Title: Oryctolagus cuniculus RNPEP (Arginyl aminopeptidase)

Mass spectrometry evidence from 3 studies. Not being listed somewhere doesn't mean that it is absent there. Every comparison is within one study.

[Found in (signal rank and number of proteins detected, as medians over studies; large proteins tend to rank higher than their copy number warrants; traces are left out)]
* seminal plasma | #200 of 390 (1 study)
* liver (Oryctolagus cuniculus with Rabbit haemorrhagic disease virus) | #510 of 1200 (1 study)
* liver | #530 of 1100 (1 study)
* heart left ventricle | #2800 of 4300 (1 study)